RAB5C (RAB5C, member RAS oncogene family) in Macaca fascicularis

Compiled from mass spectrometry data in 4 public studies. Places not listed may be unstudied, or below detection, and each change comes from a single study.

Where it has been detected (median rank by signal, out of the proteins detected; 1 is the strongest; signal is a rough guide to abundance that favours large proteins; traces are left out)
• spinal cord: no. 760 of 5200 (1 study)
• cerebral cortex: no. 910 of 5300 (1 study)
• sperm: no. 910 of 1500 (1 study)
• liver: no. 1700 of 4300 (1 study)

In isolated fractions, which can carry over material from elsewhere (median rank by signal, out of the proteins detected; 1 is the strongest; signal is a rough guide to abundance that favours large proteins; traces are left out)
• cerebral cortex, synaptosomes: no. 1200 of 7900 (1 study)